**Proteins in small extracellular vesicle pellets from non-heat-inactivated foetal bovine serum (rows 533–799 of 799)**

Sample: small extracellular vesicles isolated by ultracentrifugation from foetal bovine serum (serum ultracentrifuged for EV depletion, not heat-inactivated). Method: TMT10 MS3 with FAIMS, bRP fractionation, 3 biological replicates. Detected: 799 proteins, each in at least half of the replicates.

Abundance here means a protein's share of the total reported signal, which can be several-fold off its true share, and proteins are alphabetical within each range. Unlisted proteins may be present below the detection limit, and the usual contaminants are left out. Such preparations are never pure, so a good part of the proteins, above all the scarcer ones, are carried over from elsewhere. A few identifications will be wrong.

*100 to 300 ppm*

| symbol | protein | usual location |
| --- | --- | --- |
| ADPRH | ADP-ribosylhydrolase ARH1 |  |
| ALOX15 | Polyunsaturated fatty acid lipoxygenase ALOX15 | cytoplasm and cytosol |
| ART5 | Ecto-ADP-ribosyltransferase 5 | secreted and membrane |
| B4GALT1 | Beta-1,4-galactosyltransferase 1 | Golgi and cell membrane |
| BCAM | Basal cell adhesion molecule | cell membrane |
| CA3 | Carbonic anhydrase 3 | cytoplasm |
| CAB39 | Calcium-binding protein 39 | cytoplasm |
| CAPN2 | Calpain-2 catalytic subunit | cytoplasm and cell membrane |
| CBR1 | Carbonyl reductase [NADPH] 1 | cytoplasm |
| CFD | Complement factor D | secreted |
| CHGA | Chromogranin-A | secreted and cytoplasmic vesicle |
| CLIC1 | Chloride intracellular channel protein 1 | nucleus and cytoplasm |
| COMT | Catechol O-methyltransferase | cytoplasm and cell membrane |
| CSK | Tyrosine-protein kinase CSK | cytoplasm and cell membrane |
| CTSH | Pro-cathepsin H | lysosome |
| DBNL | Drebrin-like protein | cytoplasm and cytoskeleton |
| DDB1 | DNA damage-binding protein 1 | cytoplasm and nucleus |
| DIPK2B | Divergent protein kinase domain 2B | secreted |
| DNM2 | Dynamin-2 | cytoplasm and cytoskeleton |
| FAM120A | Constitutive coactivator of PPAR-gamma-like protein 1 | cytoplasm and cell membrane |
| FDPS | Farnesyl pyrophosphate synthase | cytoplasm |
| FKBP9 | Peptidyl-prolyl cis-trans isomerase FKBP9 | endoplasmic reticulum |
| IGFBP4 | Insulin-like growth factor-binding protein 4 | secreted |
| IST1 | IST1 homolog | cytoplasmic vesicle and cytoplasm |
| LANCL1 | Glutathione S-transferase LANCL1 | cytoplasm and cell membrane |
| MAPRE1 | Microtubule-associated protein RP/EB family member 1 | cytoplasm and cytoskeleton |
| NAPA | Alpha-soluble NSF attachment protein | cell membrane |
| P82943 | Regakine-1 | secreted |
| PAM | Peptidyl-glycine alpha-amidating monooxygenase | cytoplasmic vesicle and secretory vesicle membrane |
| PDIA4 | Protein disulfide-isomerase A4 | endoplasmic reticulum and melanosome |
| PKN1 | Serine/threonine-protein kinase N1 | cytoplasm and nucleus |
| PREP | Prolyl endopeptidase | cytoplasm |
| PRKACB | cAMP-dependent protein kinase catalytic subunit beta | cytoplasm and cell membrane |
| PRKAR2B | cAMP-dependent protein kinase type II-beta regulatory subunit | cytoplasm and cell membrane |
| PSMB9 | Proteasome subunit beta type-9 | cytoplasm and nucleus |
| RAB27B | Ras-related protein Rab-27B | membrane and late endosome |
| SAMHD1 | Deoxynucleoside triphosphate triphosphohydrolase SAMHD1 | nucleus and chromosome |
| SCIN | Scinderin | cytoplasm and cytoskeleton |
| SGTA | Small glutamine-rich tetratricopeptide repeat-containing protein alpha | cytoplasm and nucleus |
| SLC1A5 | Neutral amino acid transporter B(0) | cell membrane and melanosome |
| STK10 | Serine/threonine-protein kinase 10 | cell membrane |
| VPS33B | Vacuolar protein sorting-associated protein 33B | late endosome membrane and lysosome |
| XDH | Xanthine dehydrogenase/oxidase | cytoplasm and peroxisome |
| XPNPEP1 | Xaa-Pro aminopeptidase 1 | cytoplasm and cytosol |

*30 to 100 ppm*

| gene | protein | usual location |
| --- | --- | --- |
| ABRAXAS2 | BRISC complex subunit Abraxas 2 | cytoplasm and nucleus |
| ACACA | Acetyl-CoA carboxylase 1 | cytoplasm and cytosol |
| ALCAM | CD166 antigen | cell membrane and cell projection |
| ALDH7A1 | Alpha-aminoadipic semialdehyde dehydrogenase | cytoplasm and cytosol |
| ALPL | Alkaline phosphatase, tissue-nonspecific isozyme | cell membrane and extracellular vesicle membrane |
| AMH | Muellerian-inhibiting factor | secreted |
| ANGPTL4 | Angiopoietin-related protein 4 | secreted and extracellular space |
| ANP32B | Acidic leucine-rich nuclear phosphoprotein 32 family member B | nucleus |
| ANXA4 | Annexin A4 | zymogen granule membrane |
| ARPC2 | Actin-related protein 2/3 complex subunit 2 | cytoplasm and cytoskeleton |
| ASNS | Asparagine synthetase [glutamine-hydrolyzing] |  |
| ATP6V1B2 | V-type proton ATPase subunit B, brain isoform | apical cell membrane and melanosome |
| ATP6V1H | V-type proton ATPase subunit H | cytoplasmic vesicle and clathrin-coated vesicle membrane |
| BAX | Apoptosis regulator BAX | mitochondrion and cytoplasm |
| BPIFB1 | BPI fold-containing family B member 1 | secreted |
| BPNT1 | 3'(2'),5'-bisphosphate nucleotidase 1 |  |
| BTD | Biotinidase | secreted and extracellular space |
| CAPN1 | Calpain-1 catalytic subunit | cytoplasm and cell membrane |
| CASP6 | Caspase-6 | cytoplasm and nucleus |
| CCDC22 | Coiled-coil domain-containing protein 22 | endosome and cytoplasm |
| CDH2 | Cadherin-2 | cell membrane and sarcolemma |
| CDK2 | Cyclin-dependent kinase 2 | cytoplasm and cytoskeleton |
| CHAD | Chondroadherin | secreted and extracellular space |
| CKB | Creatine kinase B-type | cytoplasm and cytosol |
| CKM | Creatine kinase M-type | cytoplasm |
| CNP | 2',3'-cyclic-nucleotide 3'-phosphodiesterase | membrane and melanosome |
| COL2A1 | Collagen alpha-1(II) chain | secreted and extracellular space |
| COPA | Coatomer subunit alpha | cytoplasm and Golgi |
| COPB2 | Coatomer subunit beta' | cytoplasm and cytosol |
| COPE | Coatomer subunit epsilon | cytoplasm and Golgi |
| COPS3 | COP9 signalosome complex subunit 3 | cytoplasm and nucleus |
| COPS4 | COP9 signalosome complex subunit 4 | cytoplasm and nucleus |
| CORO7 | Coronin-7 | Golgi and cytoplasmic vesicle |
| CRABP1 | Cellular retinoic acid-binding protein 1 | cytoplasm |
| CSRP1 | Cysteine and glycine-rich protein 1 | nucleus |
| CTH | Cystathionine gamma-lyase | cytoplasm |
| CTPS2 | CTP synthase 2 |  |
| CYRIB | CYFIP-related Rac1 interactor B | membrane and mitochondrion |
| DAG1 | Dystroglycan 1 | secreted and extracellular space |
| DARS1 | Aspartate--tRNA ligase, cytoplasmic | cytoplasm |
| DHFR | Dihydrofolate reductase | mitochondrion and cytoplasm |
| DMKN | Dermokine | secreted |
| DNAJC3 | DnaJ homolog subfamily C member 3 | endoplasmic reticulum |
| DSC2 | Desmocollin-2 | cell membrane and cell junction |
| ECM2 | Extracellular matrix protein 2 | secreted and extracellular space |
| EIF4A1 | Eukaryotic initiation factor 4A-I | cytoplasm and perinuclear region |
| EIF6 | Eukaryotic translation initiation factor 6 | cytoplasm and nucleus |
| ENO3 | Beta-enolase | cytoplasm |
| ENOPH1 | Enolase-phosphatase E1 | cytoplasm and nucleus |
| ENPEP | Glutamyl aminopeptidase | cell membrane |
| ETF1 | Eukaryotic peptide chain release factor subunit 1 | cytoplasm |
| EXOC8 | Exocyst complex component 8 | cytoplasm and perinuclear region |
| GAA | Lysosomal alpha-glucosidase | lysosome |
| GAL3ST4 | Galactose-3-O-sulfotransferase 4 | Golgi |
| GALE | UDP-glucose 4-epimerase |  |
| GET3 | ATPase GET3 | cytoplasm and endoplasmic reticulum |
| GLRX | Glutaredoxin-1 | cytoplasm |
| GLUL | Glutamine synthetase | cytoplasm and cytosol |
| GMFG | Glia maturation factor gamma |  |
| GNB1 | Guanine nucleotide-binding protein G(I)/G(S)/G(T) subunit beta-1 |  |
| GYS1 | Glycogen [starch] synthase, muscle |  |
| HAL | Histidine ammonia-lyase |  |
| HBM | Hemoglobin subunit mu |  |
| HEXA | Beta-hexosaminidase subunit alpha | lysosome |
| HGS | Hepatocyte growth factor-regulated tyrosine kinase substrate | cytoplasm and early endosome membrane |
| HINT1 | Adenosine 5'-monophosphoramidase HINT1 | cytoplasm and nucleus |
| HMBS | Porphobilinogen deaminase | cytoplasm and cytosol |
| HNMT | Histamine N-methyltransferase | cytoplasm |
| ISLR | Immunoglobulin superfamily containing leucine-rich repeat protein | secreted |
| ITGA5 | Integrin alpha-5 | cell membrane and cell junction |
| KPNA1 | Importin subunit alpha-5 | cytoplasm and nucleus |
| LYPLA1 | Acyl-protein thioesterase 1 | cytoplasm and cell membrane |
| MANBA | Beta-mannosidase | lysosome |
| MARCKS | Myristoylated alanine-rich C-kinase substrate | cell membrane and cytoplasm |
| MARCKSL1 | MARCKS-related protein | cytoplasm and cytoskeleton |
| MAT2B | Methionine adenosyltransferase 2 subunit beta |  |
| MET | Hepatocyte growth factor receptor | membrane |
| METTL26 | Methyltransferase-like 26 |  |
| MICAL1 | [F-actin]-monooxygenase MICAL1 | cytoplasm and cytoskeleton |
| MOV10 | Putative helicase MOV-10 | cytoplasm and p-body |
| MSTN | Growth/differentiation factor 8 | secreted |
| MTHFR | Methylenetetrahydrofolate reductase (NADPH) |  |
| MXRA8 | Matrix remodeling-associated protein 8 | cell membrane and cell junction |
| NADSYN1 | Glutamine-dependent NAD(+) synthetase |  |
| NAGA | Alpha-N-acetylgalactosaminidase | lysosome |
| NAT1 | Arylamine N-acetyltransferase 1 | cytoplasm |
| NDRG2 | Protein NDRG2 | cytoplasm and perinuclear region |
| NPC2 | NPC intracellular cholesterol transporter 2 | secreted and endoplasmic reticulum |
| NPL | N-acetylneuraminate lyase | cytoplasm |
| NT5C2 | Cytosolic purine 5'-nucleotidase | cytoplasm and cytosol |
| NUDC | Nuclear migration protein nudC | cytoplasm and cytoskeleton |
| OGN | Mimecan | secreted and extracellular space |
| OSTF1 | Osteoclast-stimulating factor 1 | cytoplasm |
| P13752 | BOLA class I histocompatibility antigen, alpha chain BL3-6 | membrane |
| PBLD | Phenazine biosynthesis-like domain-containing protein |  |
| PDCL | Phosducin-like protein | cell projection and cilium |
| PDXDC1 | Pyridoxal-dependent decarboxylase domain-containing protein 1 |  |
| PDXK | Pyridoxal kinase | cytoplasm and cytosol |
| PFDN5 | Prefoldin subunit 5 | nucleus |
| PGLS | 6-phosphogluconolactonase | cytoplasm |
| PGP | Glycerol-3-phosphate phosphatase |  |
| PLA2G4A | Cytosolic phospholipase A2 | cytoplasm and Golgi |
| PM20D1 | N-fatty-acyl-amino acid synthase/hydrolase PM20D1 | secreted |
| PMM2 | Phosphomannomutase 2 | cytoplasm |
| PPA1 | Inorganic pyrophosphatase | cytoplasm |
| PPIB | Peptidyl-prolyl cis-trans isomerase B | endoplasmic reticulum and melanosome |
| PPIC | Peptidyl-prolyl cis-trans isomerase C | cytoplasm |
| PPIL1 | Peptidyl-prolyl cis-trans isomerase-like 1 | nucleus |
| PRKACA | cAMP-dependent protein kinase catalytic subunit alpha | cytoplasm and cell membrane |
| PROCR | Endothelial protein C receptor | membrane |
| PTGR2 | Prostaglandin reductase 2 | cytoplasm |
| PTMS | Parathymosin |  |
| PTPA | Serine/threonine-protein phosphatase 2A activator | cytoplasm and nucleus |
| QDPR | Dihydropteridine reductase |  |
| QNG1 | Queuosine 5'-phosphate N-glycosylase/hydrolase |  |
| RAB18 | Ras-related protein Rab-18 | endoplasmic reticulum and Golgi |
| RAB5C | Ras-related protein Rab-5C | cell membrane and early endosome membrane |
| RAC2 | Ras-related C3 botulinum toxin substrate 2 | cytoplasm and membrane |
| RACK1 | Small ribosomal subunit protein RACK1 | cell membrane and cytoplasm |
| RAP1GDS1 | Rap1 GTPase-GDP dissociation stimulator 1 | cytoplasm and cytosol |
| RPL28 | Large ribosomal subunit protein eL28 | cytoplasm |
| SAA4 | Serum amyloid A-4 protein | secreted |
| SCLY | Selenocysteine lyase | cytoplasm and cytosol |
| SEC14L2 | SEC14-like protein 2 | cytoplasm and nucleus |
| SEPTIN11 | Septin-11 | cytoplasm and cytoskeleton |
| SERPINA3-6 | Serpin A3-6 | cytoplasmic vesicle and secretory vesicle |
| SKP1 | S-phase kinase-associated protein 1 |  |
| SMPD1 | Sphingomyelin phosphodiesterase | lysosome and lipid droplet |
| SMS | Spermine synthase |  |
| SNX27 | Sorting nexin-27 | early endosome membrane and cytoplasm |
| ST14 | Suppressor of tumorigenicity 14 protein homolog | membrane |
| STAT5A | Signal transducer and activator of transcription 5A | cytoplasm and nucleus |
| THOP1 | Thimet oligopeptidase | cytoplasm |
| TKT | Transketolase |  |
| TOLLIP | Toll-interacting protein | cytoplasm and endosome |
| TPP1 | Tripeptidyl-peptidase 1 | lysosome and melanosome |
| TPP2 | Tripeptidyl-peptidase 2 | cytoplasm and nucleus |
| UBE2M | NEDD8-conjugating enzyme Ubc12 |  |
| USP15 | Ubiquitin carboxyl-terminal hydrolase 15 | cytoplasm and nucleus |
| VAC14 | Protein VAC14 homolog | endosome membrane and microsome membrane |
| VBP1 | Prefoldin subunit 3 | cytoplasm and nucleus |
| VCP | Transitional endoplasmic reticulum ATPase | cytoplasm and cytosol |
| VPS28 | Vacuolar protein sorting-associated protein 28 homolog | cell membrane and late endosome membrane |
| VPS35 | Vacuolar protein sorting-associated protein 35 | cytoplasm and membrane |
| XYLB | Xylulose kinase |  |
| XYLT2 | Xylosyltransferase 2 | Golgi and secreted |
| YOD1 | Ubiquitin thioesterase OTU1 | cytoplasm |

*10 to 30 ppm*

| gene name | description | usual location |
| --- | --- | --- |
| AARSD1 | Alanyl-tRNA editing protein Aarsd1 | cytoplasm |
| AIMP2 | Aminoacyl tRNA synthase complex-interacting multifunctional protein 2 | cytoplasm and cytosol |
| AK1 | Adenylate kinase isoenzyme 1 | cytoplasm |
| ANGPT4 | Angiopoietin-4 | secreted |
| ANGPTL7 | Angiopoietin-related protein 7 | secreted |
| APEX1 | DNA repair nuclease/redox regulator APEX1 | nucleus and nucleolus |
| BCHE | Cholinesterase | secreted |
| CAPG | Macrophage-capping protein | nucleus and cytoplasm |
| CFL2 | Cofilin-2 | nucleus and cytoplasm |
| CRABP2 | Cellular retinoic acid-binding protein 2 | cytoplasm and endoplasmic reticulum |
| CROT | Peroxisomal carnitine O-octanoyltransferase | peroxisome |
| CST3 | Cystatin-C | secreted |
| CTSB | Cathepsin B | lysosome and melanosome |
| DDAH1 | N(G),N(G)-dimethylarginine dimethylaminohydrolase 1 |  |
| EIF2S1 | Eukaryotic translation initiation factor 2 subunit 1 | cytoplasm and stress granule |
| EIF4A2 | Eukaryotic initiation factor 4A-II |  |
| ELOC | Elongin-C | nucleus |
| FNTA | Protein farnesyltransferase/geranylgeranyltransferase type-1 subunit alpha |  |
| GAPDHS | Glyceraldehyde-3-phosphate dehydrogenase, testis-specific | cytoplasm |
| GNAS | Guanine nucleotide-binding protein G(s) subunit alpha isoforms short | cell membrane |
| GPC1 | Glypican-1 | cell membrane and endosome |
| GPX4 | Phospholipid hydroperoxide glutathione peroxidase | mitochondrion and cytoplasm |
| GSTA4 | Glutathione S-transferase A4 | cytoplasm |
| GUK1 | Guanylate kinase | photoreceptor inner segment and cytoplasm |
| HNRNPF | Heterogeneous nuclear ribonucleoprotein F | nucleus and nucleoplasm |
| HSPA2 | Heat shock-related 70 kDa protein 2 | cytoplasm and cytoskeleton |
| IDE | Insulin-degrading enzyme | cytoplasm and cytosol |
| ITIH5 | Inter-alpha-trypsin inhibitor heavy chain H5 | secreted |
| KLC4 | Kinesin light chain 4 | cytoplasm and cytoskeleton |
| LZTFL1 | Leucine zipper transcription factor-like protein 1 | cytoplasm |
| MMS19 | MMS19 nucleotide excision repair protein homolog | nucleus and cytoplasm |
| NAGK | N-acetyl-D-glucosamine kinase |  |
| NAPRT | Nicotinate phosphoribosyltransferase | cytoplasm and cytosol |
| NDRG1 | Protein NDRG1 | cytoplasm and cytosol |
| NMT1 | Glycylpeptide N-tetradecanoyltransferase 1 | cytoplasm and cytosol |
| NUDT3 | Diphosphoinositol polyphosphate phosphohydrolase 1 | cytoplasm and nucleus |
| P05980 | Prostaglandin F synthase 1 | cytoplasm |
| P4HB | Protein disulfide-isomerase | endoplasmic reticulum and melanosome |
| PCMT1 | Protein-L-isoaspartate(D-aspartate) O-methyltransferase | cytoplasm and cytosol |
| PFN2 | Profilin-2 | cytoplasm and cytoskeleton |
| PIK3R1 | Phosphatidylinositol 3-kinase regulatory subunit alpha |  |
| PLS1 | Plastin-1 | cytoplasm and cell projection |
| PYCARD | Apoptosis-associated speck-like protein containing a CARD | cytoplasm and inflammasome |
| RAB5A | Ras-related protein Rab-5A | cell membrane and early endosome membrane |
| RABGGTA | Geranylgeranyl transferase type-2 subunit alpha |  |
| RNF126 | E3 ubiquitin-protein ligase RNF126 | cytoplasm and nucleus |
| SAR1B | Small COPII coat GTPase SAR1B | endoplasmic reticulum and Golgi |
| SEPTIN6 | Septin-6 | cytoplasm and cytoskeleton |
| SEPTIN8 | Septin-8 | cytoplasm and cytoskeleton |
| SNX1 | Sorting nexin-1 | endosome membrane and Golgi |
| STX7 | Syntaxin-7 | early endosome membrane |
| TATDN1 | Deoxyribonuclease TATDN1 | nucleus |
| TRAPPC6B | Trafficking protein particle complex subunit 6B | Golgi and endoplasmic reticulum |
| TUBB4A | Tubulin beta-4A chain | cytoplasm and cytoskeleton |
| TUBB6 | Tubulin beta-6 chain | cytoplasm and cytoskeleton |
| UBE2K | Ubiquitin-conjugating enzyme E2 K | cytoplasm |
| UBE4A | Ubiquitin conjugation factor E4 A | cytoplasm |
| UCHL3 | Ubiquitin carboxyl-terminal hydrolase isozyme L3 | cytoplasm |
| URAD | 2-oxo-4-hydroxy-4-carboxy-5-ureidoimidazoline decarboxylase | peroxisome |
| VAV1 | Proto-oncogene vav |  |
| VIL1 | Villin-1 | cytoplasm and cytoskeleton |
| VPS26A | Vacuolar protein sorting-associated protein 26A | cytoplasm and endosome membrane |

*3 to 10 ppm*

| gene | description | usual location |
| --- | --- | --- |
| ARHGDIB | Rho GDP-dissociation inhibitor 2 | cytoplasm and cytosol |
| COPS7B | COP9 signalosome complex subunit 7b | cytoplasm and nucleus |
| CZIB | CXXC motif containing zinc binding protein |  |
| ENOSF1 | Mitochondrial enolase superfamily member 1 | mitochondrion |
| GLYCTK | Glycerate kinase | cytoplasm |
| MRI1 | Methylthioribose-1-phosphate isomerase | cytoplasm and nucleus |
| NHLRC2 | NHL repeat-containing protein 2 | cytoplasm and cytosol |
| PLCG1 | 1-phosphatidylinositol 4,5-bisphosphate phosphodiesterase gamma-1 | cell projection and lamellipodium |
| PLOD1 | Procollagen-lysine,2-oxoglutarate 5-dioxygenase 1 | rough endoplasmic reticulum membrane |
| PRUNE1 | Exopolyphosphatase PRUNE1 | cytoplasm and nucleus |
| RPS19 | Small ribosomal subunit protein eS19 | cytoplasm and nucleus |
| SULT1B1 | Sulfotransferase 1B1 | cytoplasm and cytosol |
| TBCC | Tubulin-specific chaperone C | cytoplasm |
| VPS25 | Vacuolar protein-sorting-associated protein 25 | cytoplasm and endosome membrane |